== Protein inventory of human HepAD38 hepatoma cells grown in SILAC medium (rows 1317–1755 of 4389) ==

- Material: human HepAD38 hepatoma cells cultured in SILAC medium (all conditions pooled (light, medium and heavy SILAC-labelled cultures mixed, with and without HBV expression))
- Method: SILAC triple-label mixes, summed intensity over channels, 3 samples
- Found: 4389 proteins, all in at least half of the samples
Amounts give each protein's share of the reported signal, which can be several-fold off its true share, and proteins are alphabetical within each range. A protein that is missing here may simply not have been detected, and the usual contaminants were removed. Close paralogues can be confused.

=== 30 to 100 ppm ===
- A1CF APOBEC1 complementation factor
- AATF Protein AATF
- ABCB1 ATP-dependent translocase ABCB1
- ABCC1 Multidrug resistance-associated protein 1
- ABCD1 ATP-binding cassette sub-family D member 1
- ACACA Acetyl-CoA carboxylase 1
- ACOT1 Acyl-coenzyme A thioesterase 1
- ACSS1 Acetyl-coenzyme A synthetase 2-like, mitochondrial
- ACSS2 Acetyl-coenzyme A synthetase, cytoplasmic
- ACTR1B Beta-centractin
- ADD1 Alpha-adducin
- ADK Adenosine kinase
- ADPRS ADP-ribosylhydrolase ARH3
- ADRM1 Proteasomal ubiquitin receptor ADRM1
- AGT Angiotensinogen
- AIMP2 Aminoacyl tRNA synthase complex-interacting multifunctional protein 2
- AK1 Adenylate kinase isoenzyme 1
- ALAD Delta-aminolevulinic acid dehydratase
- ALCAM CD166 antigen
- ALDH16A1 Aldehyde dehydrogenase family 16 member A1
- ALDH9A1 4-trimethylaminobutyraldehyde dehydrogenase
- ALG1 Chitobiosyldiphosphodolichol beta-mannosyltransferase
- ANKRD26 Ankyrin repeat domain-containing protein 26
- ANP32E Acidic leucine-rich nuclear phosphoprotein 32 family member E
- ANXA2/ANXA2P2 Annexin A2
- AOX1 Aldehyde oxidase
- AP2A2 AP-2 complex subunit alpha-2
- AP2M1 AP-2 complex subunit mu
- AP3D1 AP-3 complex subunit delta-1
- AP3M1 AP-3 complex subunit mu-1
- ARF6 ADP-ribosylation factor 6
- ARFGAP1 ADP-ribosylation factor GTPase-activating protein 1
- ARHGAP17 Rho GTPase-activating protein 17
- ARID3A AT-rich interactive domain-containing protein 3A
- ARPC5L Actin-related protein 2/3 complex subunit 5-like protein
- ARSB Arylsulfatase B
- ASNS Asparagine synthetase [glutamine-hydrolyzing]
- ATL2 Atlastin-2
- ATP5MK ATP synthase F(0) complex subunit k, mitochondrial
- ATP6V1C1 V-type proton ATPase subunit C 1
- ATP6V1E1 V-type proton ATPase subunit E 1
- ATP6V1G1/ATP6V1G2 V-type proton ATPase subunit G 1
- ATP6V1H V-type proton ATPase subunit H
- ATXN2L Ataxin-2-like protein
- BCAS2 Pre-mRNA-splicing factor SPF27
- BLMH Bleomycin hydrolase
- BMS1 Ribosome biogenesis protein BMS1 homolog
- BPNT2 Golgi-resident adenosine 3',5'-bisphosphate 3'-phosphatase
- BRI3BP BRI3-binding protein
- BTF3L4 Transcription factor BTF3 homolog 4
- BZW2 eIF5-mimic protein 1
- C17orf75 Protein Njmu-R1
- CA9 Carbonic anhydrase 9
- CAPNS1 Calpain small subunit 1
- CARM1 Histone-arginine methyltransferase CARM1
- CARS1 Cysteine--tRNA ligase, cytoplasmic
- CAVIN2 Caveolae-associated protein 2
- CDC5L Cell division cycle 5-like protein
- CDH2 Cadherin-2
- CDK5RAP3 CDK5 regulatory subunit-associated protein 3
- CENPV Centromere protein V
- CHLSN Protein cholesin
- CHORDC1 Cysteine and histidine-rich domain-containing protein 1
- CIRBP Cold-inducible RNA-binding protein
- CISD2 CDGSH iron-sulfur domain-containing protein 2
- CLPB Mitochondrial disaggregase
- CLPTM1 Putative lipid scramblase CLPTM1
- CLPX ATP-dependent clpX-like chaperone, mitochondrial
- CNN2 Calponin-2
- CNOT1 CCR4-NOT transcription complex subunit 1
- COMMD1 COMM domain-containing protein 1
- COPS2 COP9 signalosome complex subunit 2
- COPS5 COP9 signalosome complex subunit 5
- COPS6 COP9 signalosome complex subunit 6
- COX6C Cytochrome c oxidase subunit 6C
- COX7A2L Cytochrome c oxidase subunit 7A2-like, mitochondrial
- CPS1 Carbamoyl-phosphate synthase [ammonia], mitochondrial
- CPSF1 Cleavage and polyadenylation specificity factor subunit 1
- CRYL1 Lambda-crystallin homolog
- CSDE1 Cold shock domain-containing protein E1
- CSTF3 Cleavage stimulation factor subunit 3
- CTBP1 C-terminal-binding protein 1
- CTNNBL1 Beta-catenin-like protein 1
- CTSC Dipeptidyl peptidase 1
- CUTA Protein CutA
- CXADR Coxsackievirus and adenovirus receptor
- CYRIB CYFIP-related Rac1 interactor B
- CZIB CXXC motif containing zinc binding protein
- DAG1 Dystroglycan 1
- DAP3 Small ribosomal subunit protein mS29
- DARS2 Aspartate--tRNA ligase, mitochondrial
- DAZAP1 DAZ-associated protein 1
- DBNL Drebrin-like protein
- DCPS m7GpppX diphosphatase
- DCTN4 Dynactin subunit 4
- DCTPP1 dCTP pyrophosphatase 1
- DDX10 Probable ATP-dependent RNA helicase DDX10
- DERA Deoxyribose-phosphate aldolase
- DERL2/DERL3 Derlin-2
- DIAPH1 Protein diaphanous homolog 1
- DLG1 Disks large homolog 1
- DNAH1 Dynein axonemal heavy chain 1
- DNAJA3 DnaJ homolog subfamily A member 3, mitochondrial
- DNAJC11 DnaJ homolog subfamily C member 11
- DNAJC7 DnaJ homolog subfamily C member 7
- DNPH1 5-hydroxymethyl-dUMP N-hydrolase
- DSTN Destrin
- DUSP3 Dual specificity protein phosphatase 3
- DUT Deoxyuridine 5'-triphosphate nucleotidohydrolase, mitochondrial
- DYNC1LI1 Cytoplasmic dynein 1 light intermediate chain 1
- EBNA1BP2 Probable rRNA-processing protein EBP2
- EBP 3-beta-hydroxysteroid-Delta(8),Delta(7)-isomerase
- ECHDC1 Ethylmalonyl-CoA decarboxylase
- EDC4 Enhancer of mRNA-decapping protein 4
- EEF1E1 Eukaryotic translation elongation factor 1 epsilon-1
- EFHD2 EF-hand domain-containing protein D2
- EIF2AK2 Interferon-induced, double-stranded RNA-activated protein kinase
- EIF2B5 Translation initiation factor eIF2B subunit epsilon
- EIF2D Eukaryotic translation initiation factor 2D
- EIF3J Eukaryotic translation initiation factor 3 subunit J
- EIF3K Eukaryotic translation initiation factor 3 subunit K
- ELOB Elongin-B
- ELP3 Elongator complex protein 3
- EMC2 ER membrane protein complex subunit 2
- EMG1 Ribosomal RNA small subunit methyltransferase NEP1
- ENOPH1 Enolase-phosphatase E1
- EPS15L1 Epidermal growth factor receptor substrate 15-like 1
- ERMP1 Endoplasmic reticulum metallopeptidase 1
- ESYT2 Extended synaptotagmin-2
- EXOSC10 Exosome complex component 10
- EXOSC6 Exosome complex component MTR3
- FABP5 Fatty acid-binding protein 5
- FAF2 FAS-associated factor 2
- FAM114A1 Protein NOXP20
- FAM98B Protein FAM98B
- FASTKD5 FAST kinase domain-containing protein 5, mitochondrial
- FBLL1 RNA 2'-O-methyltransferase FBLL1
- FKBP8 Peptidyl-prolyl cis-trans isomerase FKBP8
- FN3K Fructosamine-3-kinase
- FTCD Formimidoyltransferase-cyclodeaminase
- G3BP2 Ras GTPase-activating protein-binding protein 2
- GALNT2 Polypeptide N-acetylgalactosaminyltransferase 2
- GAMT Guanidinoacetate N-methyltransferase
- GATD3 Glutamine amidotransferase-like class 1 domain-containing protein 3, mitochondrial
- GBF1 Golgi-specific brefeldin A-resistance guanine nucleotide exchange factor 1
- GCDH Glutaryl-CoA dehydrogenase, mitochondrial
- GGCT Gamma-glutamylcyclotransferase
- GGCX Vitamin K-dependent gamma-carboxylase
- GGT1/GGT3P/GGT2P Glutathione hydrolase 1 proenzyme
- GMPR2 GMP reductase 2
- GNA11 Guanine nucleotide-binding protein subunit alpha-11
- GNAI2 Guanine nucleotide-binding protein G(i) subunit alpha-2
- GNAI3 Guanine nucleotide-binding protein G(i) subunit alpha-3
- GNAS Guanine nucleotide-binding protein G(s) subunit alpha isoforms short
- GNPDA1 Glucosamine-6-phosphate deaminase 1
- GNPNAT1 Glucosamine 6-phosphate N-acetyltransferase
- GNS N-acetylglucosamine-6-sulfatase
- GPD1 Glycerol-3-phosphate dehydrogenase [NAD(+)], cytoplasmic
- GRSF1 G-rich sequence factor 1
- GRWD1 Glutamate-rich WD repeat-containing protein 1
- GSDME Gasdermin-E
- H6PD GDH/6PGL endoplasmic bifunctional protein
- HCFC1 Host cell factor 1
- HDAC1 Histone deacetylase 1
- HEBP1 Heme-binding protein 1
- HEBP2 Heme-binding protein 2
- HLA-A HLA class I histocompatibility antigen, A alpha chain
- HMCN1 Hemicentin-1
- HMOX2 Heme oxygenase 2
- HNMT Histamine N-methyltransferase
- HNRNPH2 Heterogeneous nuclear ribonucleoprotein H2
- HNRNPLL Heterogeneous nuclear ribonucleoprotein L-like
- HOOK3 Protein Hook homolog 3
- HS2ST1 Heparan sulfate 2-O-sulfotransferase 1
- HSDL1 Inactive hydroxysteroid dehydrogenase-like protein 1
- HTRA2 Serine protease HTRA2, mitochondrial
- IK Protein Red
- ITGA2 Integrin alpha-2
- ITPA Inosine triphosphate pyrophosphatase
- KDM1A Lysine-specific histone demethylase 1A
- KIF26B Kinesin-like protein KIF26B
- KIF4B Chromosome-associated kinesin KIF4B
- KIFBP KIF-binding protein
- KLC4 Kinesin light chain 4
- KYNU Kynureninase
- LACTB Serine beta-lactamase-like protein LACTB, mitochondrial
- LAMA5 Laminin subunit alpha-5
- LANCL1 Glutathione S-transferase LANCL1
- LARP1 La-related protein 1
- LBR Delta(14)-sterol reductase LBR
- LGALS3 Galectin-3
- LRBA Lipopolysaccharide-responsive and beige-like anchor protein
- LRP1 Prolow-density lipoprotein receptor-related protein 1
- LRPAP1 Alpha-2-macroglobulin receptor-associated protein
- LRRFIP1 Leucine-rich repeat flightless-interacting protein 1
- LSM3 U6 snRNA-associated Sm-like protein LSm3
- LSM8 U6 snRNA-associated Sm-like protein LSm8
- MACF1 Microtubule-actin cross-linking factor 1, isoforms 1/2/3/4/5
- MAGED2 Melanoma-associated antigen D2
- MAGT1 Dolichyl-diphosphooligosaccharide--protein glycosyltransferase subunit MAGT1
- MAN2A1 Alpha-mannosidase 2
- MAN2B1 Lysosomal alpha-mannosidase
- MAP2K2 Dual specificity mitogen-activated protein kinase kinase 2
- MAPK14 Mitogen-activated protein kinase 14
- MAT2A S-adenosylmethionine synthase isoform type-2
- MAT2B Methionine adenosyltransferase 2 subunit beta
- ME2 NAD-dependent malic enzyme, mitochondrial
- MMUT Methylmalonyl-CoA mutase, mitochondrial
- MOCOS Molybdenum cofactor sulfurase
- MPDU1 Mannose-P-dolichol utilization defect 1 protein
- MPHOSPH10 U3 small nucleolar ribonucleoprotein protein MPP10
- MRE11 Double-strand break repair protein MRE11
- MRPL11 Large ribosomal subunit protein uL11m
- MRPL12 Large ribosomal subunit protein bL12m
- MRPL13 Large ribosomal subunit protein uL13m
- MRPL19 Large ribosomal subunit protein bL19m
- MRPL38 Large ribosomal subunit protein mL38
- MRPL39 Large ribosomal subunit protein mL39
- MRPL40 Large ribosomal subunit protein mL40
- MRPL44 Large ribosomal subunit protein mL44
- MRPL49 Large ribosomal subunit protein mL49
- MRPS18B Small ribosomal subunit protein mS40
- MRPS23 Small ribosomal subunit protein mS23
- MRPS31 Small ribosomal subunit protein mS31
- MRPS34 Small ribosomal subunit protein mS34
- MRPS9 Small ribosomal subunit protein uS9m
- MSI2 RNA-binding protein Musashi homolog 2
- MTHFD2 Bifunctional methylenetetrahydrofolate dehydrogenase/cyclohydrolase, mitochondrial
- MTPN Myotrophin
- MTX1 Metaxin-1
- MVP Major vault protein
- NAE1 NEDD8-activating enzyme E1 regulatory subunit
- NAGLU Alpha-N-acetylglucosaminidase
- NCKAP1 Nck-associated protein 1
- NCLN BOS complex subunit NCLN
- NDRG2 Protein NDRG2
- NDUFA8 NADH dehydrogenase [ubiquinone] 1 alpha subcomplex subunit 8
- NDUFAF2 NADH dehydrogenase [ubiquinone] 1 alpha subcomplex assembly factor 2
- NDUFB8 NADH dehydrogenase [ubiquinone] 1 beta subcomplex subunit 8, mitochondrial
- NDUFB9 NADH dehydrogenase [ubiquinone] 1 beta subcomplex subunit 9
- NDUFS7 NADH dehydrogenase [ubiquinone] iron-sulfur protein 7, mitochondrial
- NDUFS8 NADH dehydrogenase [ubiquinone] iron-sulfur protein 8, mitochondrial
- NEDD8 Ubiquitin-like protein NEDD8
- NFS1 Cysteine desulfurase
- NHP2 H/ACA ribonucleoprotein complex subunit 2
- NIBAN2 Protein Niban 2
- NIF3L1 NIF3-like protein 1
- NOC2L Nucleolar complex protein 2 homolog
- NOC3L Nucleolar complex protein 3 homolog
- NOC4L Nucleolar complex protein 4 homolog
- NOL10 Nucleolar protein 10
- NOL11 Nucleolar protein 11
- NT5E 5'-nucleotidase
- NUDCD1 NudC domain-containing protein 1
- NUP54 Nucleoporin p54
- NUP62 Nuclear pore glycoprotein p62
- NUP85 Nuclear pore complex protein Nup85
- NUP88 Nuclear pore complex protein Nup88
- OPA1 Dynamin-like GTPase OPA1, mitochondrial
- P3H1 Prolyl 3-hydroxylase 1
- PABPN1 Polyadenylate-binding protein 2
- PAFAH1B3 Platelet-activating factor acetylhydrolase IB subunit alpha1
- PCBD1 Pterin-4-alpha-carbinolamine dehydratase
- PCM1 Pericentriolar material 1 protein
- PCYT1A Choline-phosphate cytidylyltransferase A
- PDCD10 Programmed cell death protein 10
- PDCD4 Programmed cell death protein 4
- PDCD6 Programmed cell death protein 6
- PDE12 2',5'-phosphodiesterase 12
- PDS5A Sister chromatid cohesion protein PDS5 homolog A
- PDS5B Sister chromatid cohesion protein PDS5 homolog B
- PDXP Chronophin
- PDZK1/PDZK1P1 Na(+)/H(+) exchange regulatory cofactor NHE-RF3
- PFDN2 Prefoldin subunit 2
- PFDN5 Prefoldin subunit 5
- PITPNB Phosphatidylinositol transfer protein beta isoform
- PITRM1 Presequence protease, mitochondrial
- PLOD3 Multifunctional procollagen lysine hydroxylase and glycosyltransferase LH3
- PLPBP Pyridoxal phosphate homeostasis protein
- POLDIP2 Polymerase delta-interacting protein 2
- POLR1C DNA-directed RNA polymerases I and III subunit RPAC1
- POLR2A DNA-directed RNA polymerase II subunit RPB1
- POLR2B DNA-directed RNA polymerase II subunit RPB2
- POLR2E DNA-directed RNA polymerases I, II, and III subunit RPABC1
- POLRMT DNA-directed RNA polymerase, mitochondrial
- PON2 Serum paraoxonase/arylesterase 2
- PPID Peptidyl-prolyl cis-trans isomerase D
- PPP1CA Serine/threonine-protein phosphatase PP1-alpha catalytic subunit
- PPP1CB Serine/threonine-protein phosphatase PP1-beta catalytic subunit
- PRCP Lysosomal Pro-X carboxypeptidase
- PREB Guanine nucleotide-exchange factor SEC12
- PRKACA/PRKACB cAMP-dependent protein kinase catalytic subunit alpha
- PRKAR1A cAMP-dependent protein kinase type I-alpha regulatory subunit
- PRKCA Protein kinase C alpha type
- PRKRA Interferon-inducible double-stranded RNA-dependent protein kinase activator A
- PRORP Mitochondrial ribonuclease P catalytic subunit
- PRPF31 U4/U6 small nuclear ribonucleoprotein Prp31
- PRPSAP1 Phosphoribosyl pyrophosphate synthase-associated protein 1
- PSIP1 PC4 and SFRS1-interacting protein
- PSMB7 Proteasome subunit beta type-7
- PSMD5 26S proteasome non-ATPase regulatory subunit 5
- PTGR1 Prostaglandin reductase 1
- PTK7 Inactive tyrosine-protein kinase 7
- PTPA Serine/threonine-protein phosphatase 2A activator
- PUM3 Pumilio homolog 3
- PWP2 Periodic tryptophan protein 2 homolog
- QSOX2 Sulfhydryl oxidase 2
- RAB18 Ras-related protein Rab-18
- RAB21 Ras-related protein Rab-21
- RAB2A Ras-related protein Rab-2A
- RAE1 mRNA export factor RAE1
- RANBP3 Ran-binding protein 3
- RAVER1 Ribonucleoprotein PTB-binding 1
- RBBP7 Histone-binding protein RBBP7
- RBM12 RNA-binding protein 12
- RBM14 RNA-binding protein 14
- RBM28 RNA-binding protein 28
- RCN2 Reticulocalbin-2
- RECQL ATP-dependent DNA helicase Q1
- RER1 Protein RER1
- RFC2 Replication factor C subunit 2
- RFC3 Replication factor C subunit 3
- RFC4 Replication factor C subunit 4
- RHOA Transforming protein RhoA
- RHOT2 Mitochondrial Rho GTPase 2
- RNASET2 Ribonuclease T2
- RPF2 Ribosome production factor 2 homolog
- RPS27L Ribosomal protein eS27-like
- RRM1 Ribonucleoside-diphosphate reductase large subunit
- RRM2 Ribonucleoside-diphosphate reductase subunit M2
- RRP1 Ribosomal RNA processing protein 1 homolog A
- RRP9 U3 small nucleolar RNA-interacting protein 2
- S100A1 Protein S100-A1
- SAMM50 Sorting and assembly machinery component 50 homolog
- SART1 U4/U6.U5 tri-snRNP-associated protein 1
- SCAMP2 Secretory carrier-associated membrane protein 2
- SCARB1 Scavenger receptor class B member 1
- SCARB2 Lysosome membrane protein 2
- SCYL1 N-terminal kinase-like protein
- SDF2L1 Stromal cell-derived factor 2-like protein 1
- SEH1L Nucleoporin SEH1
- SELENBP1 Methanethiol oxidase
- SEPHS1 Selenide, water dikinase 1
- SERPINB9 Serpin B9
- SERPINE1 Plasminogen activator inhibitor 1
- SF3A2 Splicing factor 3A subunit 2
- SGSH N-sulphoglucosamine sulphohydrolase
- SH3GL1 Endophilin-A2
- SHMT1 Serine hydroxymethyltransferase, cytosolic
- SIGMAR1 Sigma non-opioid intracellular receptor 1
- SKIC2 Superkiller complex protein 2
- SLC1A4 Neutral amino acid transporter A
- SLC1A5 Neutral amino acid transporter B(0)
- SLC25A4 ADP/ATP translocase 1
- SLC27A2 Long-chain fatty acid transport protein 2
- SLC38A2 Sodium-coupled neutral amino acid symporter 2
- SLC39A14 Metal cation symporter ZIP14
- SMARCA1 SWI/SNF-related matrix-associated actin-dependent regulator of chromatin subfamily A member 1
- SMC2 Structural maintenance of chromosomes protein 2
- SMCHD1 Structural maintenance of chromosomes flexible hinge domain-containing protein 1
- SMS Spermine synthase
- SMU1 WD40 repeat-containing protein SMU1
- SNU13 NHP2-like protein 1
- SNW1 SNW domain-containing protein 1
- SNX2 Sorting nexin-2
- SNX6 Sorting nexin-6
- SPATS2L SPATS2-like protein
- SPCS1 Signal peptidase complex subunit 1
- SQLE Squalene monooxygenase
- SRC Proto-oncogene tyrosine-protein kinase Src
- SRPRA Signal recognition particle receptor subunit alpha
- SRSF5 Serine/arginine-rich splicing factor 5
- STARD10 START domain-containing protein 10
- STARD9 StAR-related lipid transfer protein 9
- STK39 STE20/SPS1-related proline-alanine-rich protein kinase
- STMN1 Stathmin
- STX7 Syntaxin-7
- STXBP2 Syntaxin-binding protein 2
- SUPT5H Transcription elongation factor SPT5
- SYMPK Symplekin
- SYNE1 Nesprin-1
- TACO1 Translational activator of cytochrome c oxidase 1
- TAF15 TATA-binding protein-associated factor 2N
- TAGLN2 Transgelin-2
- TBC1D4 TBC1 domain family member 4
- TBL2 Transducin beta-like protein 2
- TBL3 Transducin beta-like protein 3
- TCERG1 Transcription elongation regulator 1
- TEX10 Testis-expressed protein 10
- TFB1M Dimethyladenosine transferase 1, mitochondrial
- THEM6 Protein THEM6
- TIAL1 Nucleolysin TIAR
- TJP1 Tight junction protein 1
- TM9SF2 Transmembrane 9 superfamily member 2
- TMCO1 Calcium load-activated calcium channel
- TMED5 Transmembrane emp24 domain-containing protein 5
- TMEM165 Putative divalent cation/proton antiporter TMEM165
- TMEM205 Transmembrane protein 205
- TMEM33 Transmembrane protein 33
- TMX2 Thioredoxin-related transmembrane protein 2
- TNPO3 Transportin-3
- TNS3 Tensin-3
- TOM1 Target of Myb1 membrane trafficking protein
- TOP2B DNA topoisomerase 2-beta
- TP53I3 Quinone oxidoreductase PIG3
- TPP2 Tripeptidyl-peptidase 2
- TRMT10C tRNA methyltransferase 10 homolog C
- TSR1 Pre-rRNA-processing protein TSR1 homolog
- TTN Titin
- TUBB2A Tubulin beta-2A chain
- TWF1 Twinfilin-1
- TXLNA Alpha-taxilin
- UBA3 NEDD8-activating enzyme E1 catalytic subunit
- UBA5 Ubiquitin-like modifier-activating enzyme 5
- UBE2O (E3-independent) E2 ubiquitin-conjugating enzyme
- UBTF Nucleolar transcription factor 1
- UQCR10 Cytochrome b-c1 complex subunit 9
- UQCRQ Cytochrome b-c1 complex subunit 8
- USP10 Ubiquitin carboxyl-terminal hydrolase 10
- USP11 Ubiquitin carboxyl-terminal hydrolase 11
- USP9X Ubiquitin carboxyl-terminal hydrolase 9X
- UTP20 Small subunit processome component 20 homolog
- UTP3 Something about silencing protein 10
- VAMP3 Vesicle-associated membrane protein 3
- VASP Vasodilator-stimulated phosphoprotein
- VAV2 Guanine nucleotide exchange factor VAV2
- VPS29 Vacuolar protein sorting-associated protein 29
- VRK1 Serine/threonine-protein kinase VRK1
- VWA8 von Willebrand factor A domain-containing protein 8
- WDR18 WD repeat-containing protein 18
- WDR3 WD repeat-containing protein 3
- WDR36 WD repeat-containing protein 36
- WDR43 WD repeat-containing protein 43
- WDR77 Methylosome protein WDR77
- XPOT Exportin-T
- XYLB Xylulose kinase
- YARS2 Tyrosine--tRNA ligase, mitochondrial
- ZCCHC3 Zinc finger CCHC domain-containing protein 3
- ZNF326 DBIRD complex subunit ZNF326